Title: MCF2L Guanine nucleotide exchange factor DBS, Homo sapiens

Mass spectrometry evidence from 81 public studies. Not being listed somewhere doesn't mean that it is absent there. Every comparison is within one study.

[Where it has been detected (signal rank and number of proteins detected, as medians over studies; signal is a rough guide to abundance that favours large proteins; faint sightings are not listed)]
• Merkel cell carcinoma xenograft tumor (Homo sapiens with Mus musculus); rank 690 of 11000 (1 study)
• decidua; rank 630 of 1900 (1 study)
• white matter; rank 1800 of 6900 (1 study)
• iPSC-derived cortical neurons; rank 1500 of 4600 (1 study)
• chorionic villi; rank 970 of 1500 (1 study)
• prefrontal cortex; rank 2400 of 8500 (1 study)
• iPSC-derived neuronal cells; rank 2300 of 7600 (1 study)
• NB1 cells; rank 2300 of 6700 (1 study)
• entorhinal cortex; rank 2100 of 4800 (1 study)
• CA1 region of hippocampus; rank 2200 of 5300 (1 study)
• SW1463 cells; rank 2900 of 8600 (1 study)
• iPSC-derived microglia; rank 2800 of 6700 (2 studies, 1400 to 4100)
• cortical organoids; rank 2700 of 6100 (1 study)
• sperm; rank 2600 of 5000 (1 study)
• hippocampus; rank 2600 of 5000 (2 studies, 2300 to 2900)
• cerebellum; rank 2300 of 3800 (2 studies)
• induced neurons; rank 3300 of 7600 (3 studies, 2600 to 5100)
• iPSC-derived neural cells; rank 3500 of 8300 (1 study)
• hippocampal graft (Homo sapiens with Mus musculus); rank 3400 of 7600 (1 study)
• LS180 cells; rank 4100 of 11000 (1 study)
• KM12C cells; rank 3300 of 6800 (1 study)
• pancreatic islets; rank 3600 of 6900 (1 study)
• pancreatic neuroendocrine neoplasm; rank 3700 of 7000 (1 study)
• TT cells; rank 4000 of 8100 (1 study)
• MIA PaCa-2 cells; rank 4200 of 8600 (1 study)
• SK-MEL-28 cells; rank 4900 of 11000 (1 study)
• KM12SM cells; rank 3900 of 6700 (1 study)
• prostate cancer cells; rank 4700 of 9600 (1 study)
• prostate cancer organoids; rank 4100 of 7100 (1 study)
• iPSC-derived neurons; rank 4100 of 6900 (3 studies, 3900 to 4100)
• SW620 cells; rank 4100 of 6800 (1 study)
• HEK293T cells; rank 4200 of 7000 (3 studies, 1400 to 4900)
• medulloblastoma; rank 4600 of 8200 (1 study)
• medulloblastoma tumor; rank 4600 of 8300 (1 study)
• lung; rank 5100 of 9800 (2 studies, 4000 to 6100)
• SH-SY5Y cells; rank 5000 of 9400 (3 studies, 4700 to 5100)
• iPSC-derived dopaminergic neurons; rank 4900 of 8800 (1 study)
• HepG2 cells; rank 4800 of 8200 (3 studies, 3300 to 5100)
• MDA-MB-468 cells; rank 5500 of 11000 (1 study)
• kidney tubulointerstitium; rank 4500 of 6800 (1 study)
• embryoid bodies; rank 5200 of 9000 (1 study)
• induced pluripotent stem cells; rank 5000 of 7900 (2 studies, 4900 to 5000)
• GSC456 glioblastoma stem cells; rank 4700 of 7000 (1 study)
• SW480 cells; rank 5100 of 8000 (2 studies, 4700 to 5400)
• embryonic stem cells; rank 5500 of 9300 (2 studies, 5400 to 5500)
• BT-20 cells; rank 5200 of 8100 (1 study)
• KCNR cells; rank 5500 of 8700 (1 study)
• Mast97 cells; rank 5600 of 8700 (1 study)
• MCF7 and T47D cells; rank 5100 of 7400 (1 study)
• iPSC-derived retinal pigment epithelium; rank 5200 of 7600 (1 study)
• foreskin fibroblasts; rank 5800 of 9000 (1 study)
• NCI-H660 cells; rank 6000 of 9500 (1 study)
• HCT116 cells; rank 6400 of 11000 (1 study)
• MAST109 cells; rank 5800 of 8700 (1 study)
• LNCaP cells; rank 6000 of 8800 (1 study)
• HEK293 cells; rank 6400 of 9800 (2 studies, 6100 to 6700)
• Huh7 cells; rank 6800 of 11000 (1 study)
• 1321N1 cells; rank 6800 of 11000 (1 study)
• iPSC-derived cardiomyocytes; rank 7000 of 11000 (1 study)
• colorectal tumor; rank 6700 of 10000 (1 study)

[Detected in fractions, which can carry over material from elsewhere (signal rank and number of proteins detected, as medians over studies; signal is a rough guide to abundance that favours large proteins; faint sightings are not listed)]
• angular gyrus, sarkosyl-insoluble fraction; rank 1700 of 7500 (1 study)
• cerebral cortex, microvessels; rank 1600 of 6100 (1 study)

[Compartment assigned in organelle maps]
• cytosol; NCI-H2009 cells
• plasma membrane; iNeurons

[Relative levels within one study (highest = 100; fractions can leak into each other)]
• HCC1187 cells 100, MCF7 cells 60, HCC1937 cells 58, HCC1569 cells 47, down to BT-549 cells 30
• HCC1419 cells 100, CAL-51 cells 69, T47D cells 62, MCF7 cells 50, down to SUM149PT cells 28
• SUM185PE cells 100, MDA-MB-468 cells 71, HCC1937 cells 63, HCC1599 cells 58, down to BT-549 cells 37
• SUP-B15 cells 100, COG-LL-332h cells 67, MOLT-3 cells 57, TMD5 cells 42, down to RPMI-8402 cells 4
• TT cells 100, KYSE-270 cells 14, COR-L24 cells 7

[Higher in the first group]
• 10-week cortical organoids differentiated from human induced pluripotent stem cells vs human induced pluripotent stem cells (UCLiOO017-A-1 line); cortical organoids (IDMA medium) vs undifferentiated iPSCs: 11× (n=3)
• 10-week cortical organoids differentiated from human induced pluripotent stem cells vs human induced pluripotent stem cells (UCLiOO017-A-1 line); cortical organoids (BrainPhys medium) vs undifferentiated iPSCs: 12× (n=3)
• cultured human cells (FamC set); Torin plus CK2 inhibitor vs Torin alone: 1.4× (n=4)
• induced hepatocytes differentiated from human iPSCs in culture vs human induced pluripotent stem cells; induced hepatocytes vs iPSCs, both control: 1.8× (n=5)
• human hiPSC-derived Ngn2-induced neurons vs human hiPSCs; Ngn2-induced neurons (18 days) vs hiPSCs: 26× (n=2)
• human iPSC-derived cells carrying doxycycline-inducible NGN2, cultured feeder-free; day 7 of neuronal induction vs undifferentiated iPSCs: 1.9× (n=3)
• human iPSC-derived cells carrying doxycycline-inducible NGN2, cultured feeder-free; day 14 of neuronal induction vs undifferentiated iPSCs: 2.3× (n=3)
• human KOLF2.1J iPSCs differentiated into neurons in culture; day 7 of neuronal differentiation vs undifferentiated iPSCs: 2× (n=5)
• human KOLF2.1J iPSCs differentiated into neurons in culture; day 10 of neuronal differentiation vs undifferentiated iPSCs: 3.5× (n=5)
• human KOLF2.1J iPSCs differentiated into neurons in culture; day 14 of neuronal differentiation vs undifferentiated iPSCs: 4.7× (n=5)
• human KOLF2.1J iPSCs differentiated into neurons in culture; day 21 of neuronal differentiation vs undifferentiated iPSCs: 6.6× (n=5)
• human KOLF2.1J iPSCs differentiated into neurons in culture; day 28 of neuronal differentiation vs undifferentiated iPSCs: 6.1× (n=5)
• human Ff-I01 iPSCs differentiated into hepatocyte-like cells in 2D culture; day 11 of differentiation vs day 0 iPSCs: 1.6× (n=3)
• human Ff-I01 iPSCs differentiated into hepatocyte-like cells in 2D culture; day 13 of differentiation vs day 0 iPSCs: 1.4× (n=3)
• human LUHMES cells differentiated towards neurons in culture; day 15 of differentiation vs day 0, wild type: quantified only in WT day 15 (n=3)
• human MCF7 breast cancer cells; long-term estrogen-deprived (LTED) vs parental, both serum-starved and unstimulated: 5.7× (n=3)
• human MCF7 breast cancer cells; tamoxifen-resistant (TAMR) vs parental, both serum-starved and unstimulated: 4.5× (n=3)
• human MCF7 breast cancer cells; long-term estrogen deprivation vs parental regular medium: 6.6× (n=3)
• human ReNcell neural stem cells differentiated into neurons; day 3 vs day 0 of neuronal induction, 2D culture: 2.6× (n=2)
• human ReNcell neural stem cells differentiated into neurons; day 8 vs day 0 of neuronal induction, 2D culture: 4× (n=2)
• human ReNcell neural stem cells differentiated into neurons; day 18 vs day 0 of neuronal induction, 2D culture: 6× (n=2)
• human ReNcell neural stem cells differentiated into neurons; day 3 vs day 0 of neuronal induction, 3D culture: 1.8× (n=2); this study has 2 more such comparisons
• human WaGa Merkel cell carcinoma cells; TA shRNA knockdown vs no knockdown, both with doxycycline for 9 days: 1.9× (n=3)

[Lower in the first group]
• surgically resected breast tissue from patients with triple-negative breast cancer; triple-negative breast tumor vs matched adjacent non-tumor tissue: 1.8× (n=9)
• human Calu-3 lung adenocarcinoma cells; ancestral SARS-CoV-2 (7 days) vs UV-inactivated ancestral virus: 1.3× (n=3)
• human Calu-3 lung adenocarcinoma cells; ancestral SARS-CoV-2 (7 days) vs not infected: 1.3× (n=3)
• human Calu-3 lung adenocarcinoma cells; alpha variant SARS-CoV-2 (7 days) vs not infected: 1.4× (n=3)
• human HEK293 wild-type cells; hypoxia (1% O2, 1 week) vs normoxia (21% O2): 1.7× (n=3)
• human HepG2 hepatoma cells; acetaminophen vs DMSO vehicle: 1.5× (n=3)
• H9 human embryonic stem cells differentiating into induced neurons by NGN2 induction; day 4 vs day 0 of neuronal differentiation: 1.7× (n=2)
• H9 human embryonic stem cells differentiating into induced neurons by NGN2 induction; day 6 vs day 0 of neuronal differentiation: 1.6× (n=2)
• H9 human embryonic stem cells differentiating into induced neurons by NGN2 induction; day 8 vs day 0 of neuronal differentiation: 1.4× (n=2)
• human NCI-H1944 lung adenocarcinoma cells; IFN-γ (48 h) vs no IFN-γ, both with negative control siRNA: 1.3× (n=3)
• human NCI-H1944 lung adenocarcinoma cells; IFN-γ (24 h) vs no IFN-γ, both with PTP4A1 siRNA: 1.3× (n=3)

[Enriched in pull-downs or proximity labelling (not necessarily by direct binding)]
• streptavidin pull-downs from human HEK293T (Flp-In T-REx 293) cells with tetracycline-induced expression of the biotin ligase BirA*, grown with biotin; PSMC2-BirA* pull-down vs BirA* alone: 4.5× (n=4)
• streptavidin pull-downs of APEX2-biotinylated proteins from human HEK293T cells; lysosomal APEX2 (LAMP1) vs cytosolic APEX2 (NES): 17× (n=3)

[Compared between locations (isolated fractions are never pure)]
• Homo sapiens; islets vs exocrine tissue, non-pregnant: 1.7× higher (n=6)

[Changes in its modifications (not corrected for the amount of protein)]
• S620 phosphorylation (O15068): human DLD-1 cells; 10% serum (10 min) vs untreated: 2.6× higher (n=4)
• S965 phosphorylation (O15068): human DLD-1 cells; 10% serum (10 min) vs untreated: 3.2× higher (n=4)
• T974 phosphorylation (O15068): washed blood platelets from healthy adult volunteers; CRP-XL (10 µg/ml, 5 min) vs resting: 2.5× lower (n=5)